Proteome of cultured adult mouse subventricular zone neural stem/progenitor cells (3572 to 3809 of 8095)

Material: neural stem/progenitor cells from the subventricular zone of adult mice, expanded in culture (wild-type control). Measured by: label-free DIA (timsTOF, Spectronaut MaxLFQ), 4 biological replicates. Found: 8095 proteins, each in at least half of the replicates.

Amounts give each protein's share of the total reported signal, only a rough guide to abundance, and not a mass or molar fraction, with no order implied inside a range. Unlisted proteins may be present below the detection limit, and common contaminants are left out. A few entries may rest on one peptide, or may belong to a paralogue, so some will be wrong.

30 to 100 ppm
- Srgap3

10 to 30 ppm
- Aamdc
- Aar2
- Abhd10
- Acadsb
- Acot2
- Adam12
- Agpat1
- Aif1l
- Ambra1
- Ankrd13a
- Anxa4
- Ap1s1
- Ap2s1
- Arih2
- Atf7ip
- Atp6v1d
- B2m
- Bclaf3
- Bmi1
- Borcs5
- Brd1
- Brd7
- Cactin
- Camk1d
- Camk2d
- Ccdc9
- Cdc27
- Cdc42bpa
- Chmp7
- Ciao1
- Cirbp
- Cnot10
- Cnot7
- Cog3
- Colgalt2
- Commd7
- Cops7b
- Creb1
- Cryzl1
- Ctps2
- Ctsl
- Cuta
- Cwc15
- Cxxc1
- Dcaf5
- Dctpp1
- Ddx49
- Ddx52
- Dip2b
- Dlgap4
- Dnajb6
- Dnajc1
- Dnajc24
- Dyrk1a
- Ecd
- Efhd1
- Egln1
- Eloa
- Ercc4
- Eri3
- Exog
- Extl3
- Ezh2
- Faah
- Gab1
- Gcdh
- Gipc1
- Glrx2
- Gmppa
- Golga4
- Gosr2
- Gpc4
- Gpsm1
- Gpx4
- Gtf2f1
- Haus1
- Haus3
- Hdac3
- Hdac6
- Heatr6
- Hectd3
- Hemk2
- Hexim1
- Hid1
- Hira
- Hsbp1
- Hsdl1
- Hspg2
- Il1rap
- Incenp
- Itm2c
- Itsn2
- Jade3
- Jup
- Kif20b
- Kif3c
- Kin
- Kirrel3
- Klhdc2
- Klhl13
- Kmt2a
- Kmt2d
- Lgalsl
- Lgmn
- Lrrc58
- Lsm14b
- Magee1
- Magt1
- Max
- Mcu
- Men1
- Mfge8
- Minpp1
- Mlh1
- Mlst8
- Mlycd
- Mmab
- Mrpl14
- Mrpl18
- Mrpl41
- Mrps11
- Mtpap
- Myo19
- Myo1c
- Naga
- Nanp
- Nap1l5
- Ncam2
- Ncbp3
- Ndc80
- Ndufb11
- Nell2
- Nfyb
- Ngly1
- Nhsl1
- Nop53
- Nop9
- Nosip
- Npm3
- Ociad2
- Olig2
- Osbpl6
- Pam16
- Pank3
- Pdpk1
- Pfkfb4
- Pigk
- Pih1d1
- Pik3ca
- Pithd1
- Pkp4
- Plgrkt
- Plxna3
- Polr1b
- Polr2i
- Ppp2r5a
- Prkab1
- Prkd1
- Prrc1
- Psen1
- Protein Njmu-R1 (Q9CYI0)
- Qrsl1
- Rab37
- Racgap1
- Rcl1
- Rfk
- Rfx1
- Ripor1
- Rmdn1
- Rnf7
- Rp2
- Rpia
- Rps6ka5
- Rufy1
- Sash1
- Scly
- Sec11c
- Sel1l
- Selenot
- Sfswap
- Sh2b1
- Sh3gl2
- Siae
- Slc25a29
- Slc6a9
- Slirp
- Sox8
- Spc25
- Spcs3
- Spin1
- Src
- Ssbp1
- Stx5
- Sun1
- Suz12
- Svil
- Tbc1d4
- Tbk1
- Telo2
- Terf2
- Tgs1
- Thnsl1
- Timm10b
- Timm9
- Tm9sf1
- Tmed1
- Tmed5
- Tmem14c
- Tnks1bp1
- Toe1
- Tomm6
- Tpmt
- Trappc12
- Trappc13
- Trim24
- Trim56
- Triobp
- Tst
- Tut4
- Uba5
- Ube2v2
- Uqcc2
- Usp11
- Vma22
- Vps37b
- Wdfy1
- Wdr13
- Wdr41
- Wdr74
- Xpo6
- Yipf4
- Zc3h18
- Zc3hc1
- Zfyve1
- Zfyve16
- Znf609
- Znf706